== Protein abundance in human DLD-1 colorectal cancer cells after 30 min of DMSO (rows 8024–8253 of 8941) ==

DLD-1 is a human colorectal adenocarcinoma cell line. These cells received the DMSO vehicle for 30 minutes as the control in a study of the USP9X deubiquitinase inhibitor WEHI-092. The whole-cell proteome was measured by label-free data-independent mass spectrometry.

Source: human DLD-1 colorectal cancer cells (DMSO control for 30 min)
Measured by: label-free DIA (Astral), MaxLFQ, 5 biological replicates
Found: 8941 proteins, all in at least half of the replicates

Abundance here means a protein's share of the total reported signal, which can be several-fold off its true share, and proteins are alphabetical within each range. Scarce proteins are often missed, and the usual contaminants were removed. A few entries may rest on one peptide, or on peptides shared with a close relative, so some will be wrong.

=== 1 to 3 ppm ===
Activin receptor type-2A (ACVR2A) [P27037]
1-acyl-sn-glycerol-3-phosphate acyltransferase delta (AGPAT4) [Q9NRZ5]
Protein angel homolog 1 (ANGEL1) [Q9UNK9]
Aprataxin and PNK-like factor (APLF) [Q8IW19]
Brefeldin A-inhibited guanine nucleotide-exchange protein 3 (ARFGEF3) [Q5TH69]
Beta-secretase 2 (BACE2) [Q9Y5Z0]
Bone morphogenetic protein receptor type-2 (BMPR2) [Q13873]
CDK5 and ABL1 enzyme substrate 2 (CABLES2) [Q9BTV7]
Protein CBFA2T2 (CBFA2T2) [O43439]
Serine-rich coiled-coil domain-containing protein 2 (CCSER2) [Q9H7U1]
Centrosomal AT-AC splicing factor (CENATAC) [Q86UT8]
Centrosomal protein of 83 kDa (CEP83) [Q9Y592]
Ceramide kinase (CERK) [Q8TCT0]
Cilia- and flagella-associated protein 47 (CFAP47) [Q6ZTR5]
Centrosomal P4.1-associated protein (CPAP) [Q9HC77]
Carboxy-terminal domain RNA polymerase II polypeptide A small phosphatase 1 (CTDSP1) [Q9GZU7]
Cathepsin L2 (CTSV) [O60911]
CXXC-type zinc finger protein 5 (CXXC5) [Q7LFL8]
Sphingolipid delta(4)-desaturase/C4-monooxygenase DES2 (DEGS2) [Q6QHC5]
Cyclin-D-binding Myb-like transcription factor 1 (DMTF1) [Q9Y222]
E3 ubiquitin-protein ligase DTX4 (DTX4) [Q9Y2E6]
tRNA-dihydrouridine(20a/20b) synthase [NAD(P)+]-like (DUS4L) [O95620]
EP300-interacting inhibitor of differentiation 1 (EID1) [Q9Y6B2]
Exonuclease 1 (EXO1) [Q9UQ84]
F-box/LRR-repeat protein 3 (FBXL3) [Q9UKT7]
F-box/WD repeat-containing protein 8 (FBXW8) [Q8N3Y1]
Protein fem-1 homolog C (FEM1C) [Q96JP0]
Fibroblast growth factor receptor 1 (FGFR1) [P11362]
FGGY carbohydrate kinase domain-containing protein (FGGY) [Q96C11]
Protein adenylyltransferase FICD (FICD) [Q9BVA6]
G protein-coupled receptor kinase 3 (GRK3) [P35626]
Homeobox protein Hox-A9 (HOXA9) [P31269]
Insulin-like growth factor 1 receptor (IGF1R) [P08069]
Interleukin-1 receptor antagonist protein (IL1RN) [P18510]
Inositol polyphosphate-5-phosphatase A (INPP5A) [Q14642]
Inositol-trisphosphate 3-kinase A (ITPKA) [P23677]
Importin subunit alpha-6 (KPNA5) [O15131]
KICSTOR complex protein kaptin (KPTN) [Q9Y664]
Lethal(3)malignant brain tumor-like protein 3 (L3MBTL3) [Q96JM7]
LIX1-like protein (LIX1L) [Q8IVB5]
Low-density lipoprotein receptor-related protein 11 (LRP11) [Q86VZ4]
Mitogen-activated protein kinase kinase kinase 8 (MAP3K8) [P41279]
Mitogen-activated protein kinase-binding protein 1 (MAPKBP1) [O60336]
E3 ubiquitin-protein ligase MARCHF7 (MARCHF7) [Q9H992]
Hippocampus abundant transcript-like protein 1 (MFSD14B) [Q5SR56]
Melanophilin (MLPH) [Q9BV36]
Multivesicular body subunit 12B (MVB12B) [Q9H7P6]
NGFI-A-binding protein 1 (NAB1) [Q13506]
Nectin-1 (NECTIN1) [Q15223]
Neuropilin and tolloid-like protein 2 (NETO2) [Q8NC67]
Magnesium transporter NIPA2 (NIPA2) [Q8N8Q9]
Oxysterols receptor LXR-beta (NR1H2) [P55055]
Oxidative stress-responsive serine-rich protein 1 (OSER1) [Q9NX31]
Polyadenylate-binding protein-interacting protein 2B (PAIP2B) [Q9ULR5]
Protein mono-ADP-ribosyltransferase PARP16 (PARP16) [Q8N5Y8]
Polycomb group RING finger protein 1 (PCGF1) [Q9BSM1]
PHD finger protein 1 (PHF1) [O43189]
PHD finger protein 21A (PHF21A) [Q96BD5]
Phosphatidylinositol N-acetylglucosaminyltransferase subunit H (PIGH) [Q14442]
Phosphoinositide 3-kinase adapter protein 1 (PIK3AP1) [Q6ZUJ8]
Membrane-associated phosphatidylinositol transfer protein 1 (PITPNM1) [O00562]
Pleckstrin homology domain-containing family H member 3 (PLEKHH3) [Q7Z736]
Plexin-B1 (PLXNB1) [O43157]
Tyrosine-protein phosphatase non-receptor type 13 (PTPN13) [Q12923]
tRNA pseudouridine synthase-like 1 (PUSL1) [Q8N0Z8]
Peroxisomal membrane protein 4 (PXMP4) [Q9Y6I8]
Ras-related C3 botulinum toxin substrate 3 (RAC3) [P60763]
RNA-binding motif, single-stranded-interacting protein 1 (RBMS1) [P29558]
Transcription factor RelB (RELB) [Q01201]
E3 ubiquitin-protein transferase RMND5B (RMND5B) [Q96G75]
E3 ubiquitin-protein ligase RNF135 (RNF135) [Q8IUD6]
RWD domain-containing protein 2A (RWDD2A) [Q9UIY3]
SAYSvFN domain-containing protein 1 (SAYSD1) [Q9NPB0]
Phosphatidylcholine:ceramide cholinephosphotransferase 1 (SGMS1) [Q86VZ5]
Small G protein signaling modulator 3 (SGSM3) [Q96HU1]
Solute carrier family 2, facilitated glucose transporter member 10 (SLC2A10) [O95528]
Large neutral amino acids transporter small subunit 2 (SLC7A8) [Q9UHI5]
Small integral membrane protein 14 (SMIM14) [Q96QK8]
snRNA-activating protein complex subunit 2 (SNAPC2) [Q13487]
Transcription factor SOX-13 (SOX13) [Q9UN79]
Transcription factor Sp4 (SP4) [Q02446]
Serum response factor (SRF) [P11831]
CST complex subunit STN1 (STN1) [Q9H668]
SUN domain-containing ossification factor (SUCO) [Q9UBS9]
Transcription initiation protein SPT3 homolog (SUPT3H) [O75486]
Transcription elongation factor A protein-like 9 (TCEAL9) [Q9UHQ7]
Tigger transposable element-derived protein 2 (TIGD2) [Q4W5G0]
Transmembrane protein 138 (TMEM138) [Q9NPI0]
Transmembrane protein 164 (TMEM164) [Q5U3C3]
BTB/POZ domain-containing adapter for CUL3-mediated RhoA degradation protein 2 (TNFAIP1) [Q13829]
Tumor necrosis factor receptor superfamily member 1A (TNFRSF1A) [P19438]
TRAF2 and NCK-interacting protein kinase (TNIK) [Q9UKE5]
E3 ubiquitin-protein ligase Topors (TOPORS) [Q9NS56]
Protein-tyrosine sulfotransferase 1 (TPST1) [O60507]
Tripartite motif-containing protein 14 (TRIM14) [Q14142]
Ubiquitin carboxyl-terminal hydrolase 9Y (USP9Y) [O00507]
WD repeat-containing protein 53 (WDR53) [Q7Z5U6]
Palmitoyltransferase ZDHHC21 (ZDHHC21) [Q8IVQ6]
Zinc finger protein 174 (ZNF174) [Q15697]
Zinc finger protein 407 (ZNF407) [Q9C0G0]
Zinc finger protein 440 (ZNF440) [Q8IYI8]
Zinc finger protein 597 (ZNF597) [Q96LX8]
Zinc finger protein 7 (ZNF7) [P17097]
Zinc finger protein 738 (ZNF738) [Q8NE65]
Zinc finger protein 805 (ZNF805) [Q5CZA5]
Zinc finger protein 845 (ZNF845) [Q96IR2]

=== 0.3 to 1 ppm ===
Adenylate cyclase type 7 (ADCY7) [P51828]
Kynurenine formamidase (AFMID) [Q63HM1]
DNA oxidative demethylase ALKBH2 (ALKBH2) [Q6NS38]
Mineralization regulator ANKH (ANKH) [Q9HCJ1]
ADP-ribosylation factor-like protein 4C (ARL4C) [P56559]
Bridge-like lipid transfer protein family member 2 (BLTP2) [Q14667]
UPF0561 protein C2orf68 (C2orf68) [Q2NKX9]
Chromobox protein homolog 6 (CBX6) [O95503]
Cell division cycle-associated protein 4 (CDCA4) [Q9BXL8]
Cyclin-dependent kinase 18 (CDK18) [Q07002]
Histone H3-like centromeric protein A (CENPA) [P49450]
Centrosomal protein of 63 kDa (CEP63) [Q96MT8]
Cell growth regulator with RING finger domain protein 1 (CGRRF1) [Q99675]
Cytochrome c oxidase subunit 8A, mitochondrial (COX8A) [P10176]
Cardiolipin synthase (CMP-forming) (CRLS1) [Q9UJA2]
Dysbindin domain-containing protein 1 (DBNDD1) [Q9H9R9]
DDB1- and CUL4-associated factor 4 (DCAF4) [Q8WV16]
DENN domain-containing protein 5A (DENND5A) [Q6IQ26]
DEP domain-containing protein 1A (DEPDC1) [Q5TB30]
Protein DGCR6 (DGCR6) [Q14129]
EF-hand calcium-binding domain-containing protein 7 (EFCAB7) [A8K855]
Ecto-NOX disulfide-thiol exchanger 2 (ENOX2) [Q16206]
Electron transfer flavoprotein regulatory factor 1 (ETFRF1) [Q6IPR1]
F-box/WD repeat-containing protein 2 (FBXW2) [Q9UKT8]
Choline/ethanolamine transporter FLVCR2 (FLVCR2) [Q9UPI3]
Fizzy-related protein homolog (FZR1) [Q9UM11]
Polypeptide N-acetylgalactosaminyltransferase 11 (GALNT11) [Q8NCW6]
Glutathione hydrolase 7 (GGT7) [Q9UJ14]
Glycerol-3-phosphate dehydrogenase [NAD(+)], cytoplasmic (GPD1) [P21695]
GRAM domain-containing protein 4 (GRAMD4) [Q6IC98]
Very-long-chain (3R)-3-hydroxyacyl-CoA dehydratase 1 (HACD1) [B0YJ81]
Zinc finger protein 40 (HIVEP1) [P15822]
Homeobox protein Hox-B7 (HOXB7) [P09629]
IQ calmodulin-binding motif-containing protein 1 (IQCB1) [Q15051]
Inositol-trisphosphate 3-kinase B (ITPKB) [P27987]
Josephin-2 (JOSD2) [Q8TAC2]
BTB/POZ domain-containing protein KCTD17 (KCTD17) [Q8N5Z5]
BTB/POZ domain-containing protein KCTD21 (KCTD21) [Q4G0X4]
Lysine-specific demethylase 2B (KDM2B) [Q8NHM5]
Kelch-like protein 26 (KLHL26) [Q53HC5]
Kelch-like protein 36 (KLHL36) [Q8N4N3]
Mitogen-activated protein kinase kinase kinase 11 (MAP3K11) [Q16584]
N6-Methyl-AMP deaminase (MAPDA) [Q6DHV7]
Uncharacterized protein MISP3 (MISP3) [Q96FF7]
DNA mismatch repair protein Mlh3 (MLH3) [Q9UHC1]
M-phase phosphoprotein 9 (MPHOSPH9) [Q99550]
E3 ubiquitin-protein ligase MSL2 (MSL2) [Q9HCI7]
Mdm2-binding protein (MTBP) [Q96DY7]
SOSS complex subunit B2 (NABP1) [Q96AH0]
Nucleus accumbens-associated protein 2 (NACC2) [Q96BF6]
Bifunctional heparan sulfate N-deacetylase/N-sulfotransferase 1 (NDST1) [P52848]
Nebulin (NEB) [P20929]
NF-kappa-B inhibitor-like protein 1 (NFKBIL1) [Q9UBC1]
NIPA-like protein 2 (NIPAL2) [Q9H841]
NF-kappa-B inhibitor-interacting Ras-like protein 1 (NKIRAS1) [Q9NYS0]
8-oxo-dGDP phosphatase NUDT18 (NUDT18) [Q6ZVK8]
Out at first protein homolog (OAF) [Q86UD1]
2'-5'-oligoadenylate synthase 1 (OAS1) [P00973]
N-glycosylase/DNA lyase (OGG1) [O15527]
Oxysterol-binding protein-related protein 5 (OSBPL5) [Q9H0X9]
Poly(rC)-binding protein 4 (PCBP4) [P57723]
PDZK1-interacting protein 1 (PDZK1IP1) [Q13113]
Peroxisome biogenesis factor 10 (PEX10) [O60683]
Sesquipedalian-1 (PHETA1) [Q8N4B1]
Phosphatidylinositol N-acetylglucosaminyltransferase subunit A (PIGA) [P37287]
Pleckstrin homology domain-containing family A member 3 (PLEKHA3) [Q9HB20]
Pleckstrin homology domain-containing family A member 8 (PLEKHA8) [Q96JA3]
Pleckstrin homology domain-containing family M member 1 (PLEKHM1) [Q9Y4G2]
Phorbol-12-myristate-13-acetate-induced protein 1 (PMAIP1) [Q13794]
Protein O-mannosyl-transferase 2 (POMT2) [Q9UKY4]
Protein phosphatase 1L (PPM1L) [Q5SGD2]
Peroxiredoxin-like 2C (PRXL2C) [Q7RTV5]
Protein tyrosine phosphatase domain-containing protein 1 (PTPDC1) [A2A3K4]
Ras association domain-containing protein 1 (RASSF1) [Q9NS23]
RBBP8 N-terminal-like protein (RBBP8NL) [Q8NC74]
RE1-silencing transcription factor (REST) [Q13127]
Reticulon-4 receptor (RTN4R) [Q9BZR6]
RWD domain-containing protein 3 (RWDD3) [Q9Y3V2]
Semaphorin-3C (SEMA3C) [Q99985]
Sentrin-specific protease 7 (SENP7) [Q9BQF6]
Glia-derived nexin (SERPINE2) [P07093]
Sphingosine-1-phosphate phosphatase 2 (SGPP2) [Q8IWX5]
N-sulphoglucosamine sulphohydrolase (SGSH) [P51688]
Natural resistance-associated macrophage protein 2 (SLC11A2) [P49281]
Solute carrier family 25 member 44 (SLC25A44) [Q96H78]
Solute carrier family 35 member F5 (SLC35F5) [Q8WV83]
Proton-coupled amino acid transporter 1 (SLC36A1) [Q7Z2H8]
Metal cation symporter ZIP8 (SLC39A8) [Q9C0K1]
Sodium/hydrogen exchanger 8 (SLC9A8) [Q9Y2E8]
SMC5-SMC6 complex localization factor protein 2 (SLF2) [Q8IX21]
Small integral membrane protein 19 (SMIM19) [Q96E16]
Small integral membrane protein 22 (SMIM22) [K7EJ46]
Small integral membrane protein 7 (SMIM7) [Q9BQ49]
Sorting nexin-29 (SNX29) [Q8TEQ0]
Sphingosine kinase 2 (SPHK2) [Q9NRA0]
Spindlin-3 (SPIN3) [Q5JUX0]
StAR-related lipid transfer protein 5 (STARD5) [Q9NSY2]
Syntabulin (SYBU) [Q9NX95]
Transcriptional adapter 2-alpha (TADA2A) [O75478]
Tesmin (TESMIN) [Q9Y4I5]
Transmembrane protein 17 (TMEM17) [Q86X19]
Transmembrane protein 50B (TMEM50B) [P56557]
Transmembrane protein 52B (TMEM52B) [Q4KMG9]
Trafficking kinesin-binding protein 1 (TRAK1) [Q9UPV9]
Tastin (TROAP) [Q12815]
Tetraspanin-31 (TSPAN31) [Q12999]
Tetratricopeptide repeat protein 14 (TTC14) [Q96N46]
Tetratricopeptide repeat protein 39A (TTC39A) [Q5SRH9]
Tubulin beta-2B chain (TUBB2B) [Q9BVA1]
Putative gamma-taxilin 2 (TXLNGY) [Q9BZA5]
Polyubiquitin-B (UBB/UBC) [P0CG47]
Ubiquitin carboxyl-terminal hydrolase 37 (USP37) [Q86T82]
Ubiquitin carboxyl-terminal hydrolase 53 (USP53) [Q70EK8]
Vesicle-associated membrane protein 5 (VAMP5) [O95183]
Zinc finger and BTB domain-containing protein 4 (ZBTB4) [Q9P1Z0]
Zinc finger CCHC domain-containing protein 2 (ZCCHC2) [Q9C0B9]
Zinc finger homeobox protein 3 (ZFHX3) [Q15911]
Zinc finger protein 100 (ZNF100) [Q8IYN0]
Zinc finger protein 503 (ZNF503) [Q96F45]
Zinc finger protein 765 (ZNF765) [Q7L2R6]
Zinc finger protein 77 (ZNF77) [Q15935]
Zinc finger protein 816 (ZNF816) [Q0VGE8]
U2 small nuclear ribonucleoprotein auxiliary factor 35 kDa subunit-related protein 2 (ZRSR2) [Q15696]
Zinc finger and SCAN domain-containing protein 26 (ZSCAN26) [Q16670]